Structural maintenance of chromosomes protein 5 (SMC5), Homo sapiens (entries 1 to 219 of 438)

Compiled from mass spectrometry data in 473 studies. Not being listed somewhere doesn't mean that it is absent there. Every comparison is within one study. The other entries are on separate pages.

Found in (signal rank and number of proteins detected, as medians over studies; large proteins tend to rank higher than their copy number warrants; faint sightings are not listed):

  IGROV1 cells  rank 660 of 5200 (1 study)
  KURAMOCHI cells  rank 740 of 5100 (1 study)
  NIH:OVCAR-3 cells  rank 730 of 4900 (1 study)
  RC-K8 cells  rank 940 of 7800 (1 study)
  OCI-Ly1 cells  rank 980 of 7900 (1 study)
  ES-2 cells  rank 770 of 4800 (1 study)
  RCC4 cells  rank 950 of 6300 (1 study)
  CaOV3 cells  rank 960 of 5000 (1 study)
  NALM-6 cells  rank 1200 of 8100 (1 study)
  TEX cells  rank 1300 of 6800 (1 study)
  K029A cells  rank 1300 of 6600 (1 study)
  LM2 cells  rank 1400 of 7400 (1 study)
  JJN-3 cells  rank 1500 of 8400 (1 study)
  TIG-3 cells  rank 1400 of 6700 (1 study)
  OVSAHO cells  rank 1200 of 5000 (1 study)
  KYSE-270 cells  rank 1600 of 8300 (1 study)
  mesangial cells  rank 1500 of 6800 (1 study)
  cultured breast cell line  rank 1600 of 6900 (1 study)
  DAOY cells  rank 1600 of 7000 (1 study)
  cervical squamous cell carcinoma cells  rank 1600 of 6300 (1 study)
  D283 Med cells  rank 2000 of 9600 (1 study)
  KBM-7 cells  rank 1800 of 7500 (1 study)
  MOLT-4 cells  rank 1600 of 5600 (2 studies, 1500 to 1700)
  MDA-MB-231-LM2 cells  rank 1600 of 5600 (1 study)
  NCI-H929 cells  rank 2000 of 8500 (1 study)
  RH36 cells  rank 1500 of 4300 (1 study)
  N/TERT-1 keratinocytes  rank 1900 of 6900 (1 study)
  QH cells  rank 1400 of 3500 (1 study)
  iPSC-derived neuronal cells  rank 2000 of 7600 (1 study)
  A549 cells (Homo sapiens with Simian adenovirus Y25 with Severe acute respiratory syndrome coronavirus 2)  rank 1900 of 6400 (1 study)
  osteosarcoma cells  rank 2000 of 7100 (1 study)
  AML cells  rank 1900 of 5800 (2 studies, 1500 to 2300)
  fibroblasts (Homo sapiens with Murine respirovirus)  rank 2100 of 7300 (1 study)
  giant cell tumor of bone cells  rank 2100 of 7000 (1 study)
  SNU-C5 cells (Homo sapiens with Escherichia coli)  rank 2400 of 9100 (1 study)
  U-937 cells  rank 2000 of 6100 (4 studies, 1300 to 2500)
  SK-BR-3 cells  rank 1900 of 5600 (1 study)
  SU.86.86 cells  rank 2300 of 7900 (1 study)
  SEM cells  rank 2300 of 8100 (1 study)
  RS4;11 cells  rank 2000 of 5800 (1 study)
  Hep3B2.1-7 cells  rank 2100 of 6600 (1 study)
  T-ALL cells  rank 1800 of 4800 (2 studies, 1500 to 2200)
  urothelial cells  rank 2300 of 7500 (1 study)
  testis  rank 2000 of 5700 (1 study)
  LS1034 cells  rank 2400 of 7900 (1 study)
  SNU-C5 cells  rank 2400 of 8000 (1 study)
  iPSC-derived cardiac cells  rank 2200 of 6800 (1 study)
  peripheral blood mononuclear cells  rank 2100 of 5900 (3 studies, 1500 to 3500)
  urothelial cells (Homo sapiens with BK polyomavirus)  rank 2400 of 7500 (1 study)
  MEL202 R625G-DEG cells  rank 2400 of 7900 (1 study)
  fibroblasts  rank 2400 of 7300 (3 studies, 2000 to 3700)
  Caco-2 cells  rank 2300 of 7100 (2 studies, 310 to 4300)
  SNU-423 cells  rank 2200 of 6600 (1 study)
  Flp-In T-REx 293 cells  rank 2500 of 8300 (1 study)
  Merkel cell carcinoma xenograft tumor (Homo sapiens with Mus musculus)  rank 2900 of 11000 (1 study)
  HLE-B3 cells  rank 1900 of 4600 (1 study)
  1BR3-hTERT cells  rank 2400 of 7400 (1 study)
  OVCAR-8 cells  rank 2200 of 6300 (2 studies, 1800 to 2700)
  A549 cells (Homo sapiens with Influenza A virus)  rank 2600 of 8600 (3 studies, 1200 to 3600)
  KCNR cells  rank 2600 of 8700 (1 study)
  embryoid bodies  rank 2400 of 7200 (1 study)
  COR-L24 cells  rank 2600 of 8500 (1 study)
  renal proximal tubular epithelial cells  rank 2500 of 7500 (1 study)
  renal proximal tubular epithelial cells (Homo sapiens with BK polyomavirus)  rank 2500 of 7500 (1 study)
  PSN1 cells  rank 2700 of 8900 (1 study)
  low-grade serous ovarian cancer cells  rank 1700 of 3400 (1 study)
  MAST109 cells  rank 2700 of 8700 (1 study)
  1321N1 cells  rank 3000 of 11000 (1 study)
  induced neurons  rank 2600 of 7800 (2 studies, 560 to 4600)
  HT-1080 cells  rank 2600 of 8200 (3 studies, 1200 to 2800)
  OE33 cells  rank 2000 of 4600 (2 studies, 1400 to 2500)
  AML blasts  rank 2200 of 5800 (2 studies, 1300 to 3100)
  AMO-1 cells  rank 1500 of 2600 (1 study)
  lentoid bodies  rank 2700 of 8700 (1 study)
  embryonic stem cells  rank 2500 of 7200 (5 studies, 1300 to 3600)
  A549 cells (Homo sapiens with Human adenovirus C serotype 5)  rank 2200 of 5600 (1 study)
  MD55A3 cells  rank 2600 of 7700 (1 study)
  2-cell embryo  rank 2300 of 6100 (1 study)
  U1 cells (Homo sapiens with Human immunodeficiency virus 1)  rank 2400 of 6400 (1 study)
  bone marrow mesenchymal stem cells  rank 2500 of 7100 (1 study)
  cultured cancer cells  rank 2700 of 8300 (1 study)
  ARPE-19 cells  rank 2800 of 8300 (1 study)
  A549-hACE2 cells (Homo sapiens with Severe acute respiratory syndrome coronavirus 2)  rank 2500 of 6700 (1 study)
  JHOC-5 cells  rank 2600 of 6900 (2 studies, 630 to 4500)
  A549-hACE2 cells  rank 2600 of 6700 (1 study)
  SD-1 cells  rank 2400 of 5700 (1 study)
  Mast97 cells  rank 3000 of 8700 (1 study)
  CD34+ hematopoietic stem/progenitor cells  rank 2700 of 7000 (1 study)
  HL-60 cells  rank 2400 of 5500 (4 studies, 2000 to 2800)
  JeKo-1 cells  rank 2400 of 5500 (1 study)
  iPSC-derived neural cells  rank 2900 of 8300 (1 study)
  ML-2 cells  rank 2500 of 5800 (1 study)
  T2 cells  rank 2300 of 4700 (1 study)
  ovarian clear cell carcinoma cells  rank 2600 of 6100 (1 study)
  Ishikawa cells  rank 2700 of 6800 (1 study)
  EA.hy926 cells  rank 2900 of 7900 (2 studies, 2800 to 3100)
  KG-1 cells  rank 2600 of 6000 (1 study)
  A549-ACE2 cells  rank 2500 of 5700 (2 studies, 1500 to 3500)
  HFFF-TERT fibroblasts (Homo sapiens with Human betaherpesvirus 5)  rank 2800 of 7000 (2 studies, 2100 to 3500)
  heart left ventricle  rank 1700 of 2500 (1 study)
  A549-ACE2 cells (Homo sapiens with Severe acute respiratory syndrome coronavirus 2)  rank 2600 of 5700 (2 studies, 1600 to 3600)
  GP2d cells  rank 2800 of 6700 (1 study)
  SK-MEL-28 cells  rank 3600 of 11000 (1 study)
  BT-20 cells  rank 3100 of 8100 (1 study)
  OMM2.5 cells  rank 2000 of 3400 (1 study)
  293T cells (Homo sapiens with Severe acute respiratory syndrome coronavirus 2)  rank 3000 of 7600 (1 study)
  liver  rank 2700 of 6300 (2 studies, 180 to 5300)
  cancer cell lines  rank 2900 of 6900 (2 studies, 2800 to 3000)
  stem cell-derived cerebral organoids  rank 2600 of 5600 (1 study)
  HEL92.1.7 cells  rank 2600 of 5800 (1 study)
  Panc 10.05 cells  rank 2600 of 5500 (1 study)
  TT cells  rank 3100 of 8100 (1 study)
  Ramos cells  rank 2600 of 5500 (4 studies, 2300 to 2900)
  PL-21 cells  rank 2600 of 5700 (1 study)
  HMC3 cells  rank 3100 of 8100 (2 studies, 2400 to 3900)
  293T cells  rank 3000 of 7600 (1 study)
  A673 cells  rank 2700 of 5900 (2 studies, 2600 to 2800)
  SIG-M5 cells  rank 2700 of 5800 (1 study)
  RKO cells  rank 3000 of 7100 (4 studies, 2300 to 3900)
  CD4+ T cells  rank 3100 of 7700 (2 studies, 2400 to 3800)
  NCI-H1568 cells  rank 3000 of 7200 (1 study)
  fibroblasts (Homo sapiens with Human betaherpesvirus 5)  rank 2900 of 6900 (1 study)
  proximal tubular epithelial cells  rank 2800 of 6400 (1 study)
  MOLM-13 cells  rank 2700 of 5800 (3 studies, 2500 to 5000)
  A549 cells (Homo sapiens with Influenza B virus)  rank 2600 of 5300 (1 study)
  LP-1 cells  rank 3300 of 8100 (1 study)
  CD4+CCR6+ T cells  rank 2600 of 5000 (1 study)
  H460 cells  rank 2900 of 6500 (1 study)
  osteoblasts  rank 3100 of 7100 (1 study)
  T-REx-293 cells  rank 3100 of 7100 (2 studies, 2800 to 3300)
  Flp-In 293 cells  rank 3200 of 7700 (1 study)
  OCI-AML2 cells  rank 2700 of 5200 (2 studies, 2100 to 3200)
  HEK293T cells  rank 3100 of 7000 (23 studies, middle half 2600 to 4000)
  Huh7 cells (Homo sapiens with Severe acute respiratory syndrome coronavirus 2)  rank 3200 of 7600 (1 study)
  HaCaT cells  rank 3400 of 8400 (3 studies, 2600 to 4700)
  neural progenitor cells  rank 3200 of 7500 (2 studies, 2600 to 3800)
  KG-1a cells  rank 2900 of 6000 (1 study)
  OCI-AML5 cells  rank 2800 of 5900 (1 study)
  Jurkat cells  rank 3000 of 6500 (13 studies, middle half 2000 to 3600)
  Kasumi-1 cells  rank 2600 of 5000 (2 studies, 2600 to 2700)
  451Lu cells  rank 2300 of 4000 (1 study)
  MM.1S cells  rank 3100 of 6900 (4 studies, 1500 to 4600)
  KMS-34 cells  rank 2600 of 4700 (1 study)
  HAP1 cells  rank 3200 of 7100 (9 studies, middle half 3000 to 3800)
  PEO1 cells  rank 3000 of 6300 (1 study)
  MDA-MB-468 cells  rank 3500 of 8200 (2 studies, 1700 to 5200)
  UT-7 cells  rank 2900 of 5900 (1 study)
  Ewing sarcoma cells  rank 3300 of 7300 (1 study)
  RD cells  rank 3400 of 7700 (2 studies, 2200 to 4500)
  HFFF-TERT fibroblasts (Homo sapiens with human cytomegalovirus)  rank 2900 of 5800 (1 study)
  HCT-15 cells  rank 2800 of 5400 (1 study)
  A375 cells  rank 3000 of 6200 (8 studies, middle half 2200 to 3200)
  T47D cells  rank 3000 of 6200 (2 studies, 2000 to 4100)
  ME-1 cells  rank 2900 of 5800 (1 study)
  pancreatic cancer cells  rank 3100 of 6300 (3 studies, 1700 to 4200)
  BT-549 cells  rank 3300 of 7200 (2 studies, 2400 to 4200)
  LNCaP AI cells  rank 3200 of 6700 (1 study)
  NB4 cells  rank 3000 of 6000 (1 study)
  T24 cells  rank 3400 of 7700 (2 studies, 2100 to 4800)
  SKM-1 cells  rank 3000 of 6000 (1 study)
  CD34+ bone marrow cells  rank 2500 of 4100 (1 study)
  Huh7 cells (Homo sapiens with MERS coronavirus)  rank 3200 of 6900 (1 study)
  THP-1 cells  rank 3100 of 6100 (7 studies, 1600 to 4300)
  THP-1 macrophages (Homo sapiens with Vaccinia virus)  rank 3300 of 7200 (1 study)
  Huh7 cells  rank 3400 of 7600 (7 studies, 2000 to 5800)
  acute myeloid leukemia cells  rank 2600 of 4300 (1 study)
  KM12 cells  rank 2900 of 5500 (2 studies, 2400 to 3400)
  Burkitt lymphoma tumor  rank 2700 of 4900 (1 study)
  germinal vesicle oocytes  rank 3100 of 6000 (1 study)
  DU145 cells  rank 3100 of 6200 (2 studies, 2600 to 3600)
  THP-1 macrophages  rank 3300 of 7100 (1 study)
  OCI-AML3 cells  rank 2800 of 5200 (2 studies, 2800 to 2900)
  LS180 cells  rank 4100 of 11000 (1 study)
  HEK293 Flp-In cells  rank 3700 of 8400 (1 study)
  MCF7 cells  rank 3500 of 7800 (11 studies, middle half 2800 to 4400)
  MM6 cells  rank 3100 of 5900 (1 study)
  MIA PaCa-2 cells  rank 3300 of 6800 (5 studies, 2500 to 3900)
  cancer-associated fibroblasts  rank 3200 of 6400 (1 study)
  SUM159PT cells  rank 3300 of 6400 (3 studies, 1700 to 3600)
  A375R cells  rank 3100 of 5600 (1 study)
  CD8+ CAR-T cells  rank 3300 of 6400 (1 study)
  HFFF-TERT fibroblasts (Homo sapiens with Vaccinia virus)  rank 3400 of 6900 (2 studies, 3200 to 3600)
  iPSC-derived cardiomyocytes  rank 3800 of 8600 (2 studies, 3400 to 4100)
  SH-SY5Y cells  rank 3700 of 8000 (10 studies, middle half 2500 to 4400)
  A549 cells  rank 3500 of 7200 (19 studies, middle half 2600 to 4100)
  glioblastoma cells  rank 3500 of 7200 (1 study)
  HFFF-TERT fibroblasts  rank 3400 of 6900 (2 studies, 3100 to 3700)
  CD4+ CAR-T cells  rank 2900 of 5100 (1 study)
  cardiac organoids  rank 3300 of 6600 (1 study)
  U2OS cells  rank 3500 of 7000 (8 studies, middle half 2400 to 4100)
  colorectal cancer organoids  rank 3300 of 6300 (2 studies, 2200 to 4300)
  adrenal gland  rank 3300 of 6300 (1 study)
  BeWo b30 cells  rank 2600 of 4000 (1 study)
  induced pluripotent stem cells  rank 3700 of 7800 (12 studies, middle half 2700 to 4600)
  lymphoma cell lines  rank 4000 of 9100 (1 study)
  HaCaT cells (Homo sapiens with Human alphaherpesvirus 1)  rank 3200 of 5800 (1 study)
  NCI-H660 cells  rank 4000 of 9500 (1 study)
  trophectoderm-like cells  rank 3900 of 8600 (1 study)
  MDA-MB-231 cells  rank 3400 of 6600 (11 studies, middle half 2600 to 3700)
  Hs 578T cells  rank 3100 of 5600 (2 studies, 2500 to 3700)
  hESC-derived organoids  rank 3500 of 7200 (1 study)
  valve interstitial cells  rank 3600 of 7600 (1 study)
  SK-MEL-147 cells  rank 3700 of 8000 (1 study)
  gastric cancer cell lines  rank 3700 of 7500 (1 study)
  T cells  rank 3100 of 5400 (1 study)
  peripheral blood leukocytes  rank 2700 of 4100 (1 study)
  kidney tubular epithelial cells  rank 4100 of 9200 (1 study)
  lung  rank 4200 of 9800 (2 studies, 3900 to 4500)
  EOL-1 cells  rank 3300 of 5900 (1 study)
  memory T cells  rank 3200 of 5500 (1 study)
  KM12L4a cells  rank 3200 of 5600 (1 study)
  Mono-Mac-6 cells  rank 3300 of 6000 (1 study)
  GAMG cells  rank 3700 of 7400 (1 study)
  BT-474 cells  rank 3800 of 7700 (2 studies, 1700 to 5900)
  mesenchymal stem cells  rank 3600 of 6900 (2 studies, 2800 to 4400)
  K562 cells  rank 3600 of 6900 (16 studies, middle half 2600 to 4000)
  OPM-2 cells  rank 3900 of 8100 (1 study)
  patient-derived tumoroids  rank 3500 of 6600 (1 study)
  SW1463 cells  rank 4000 of 8600 (1 study)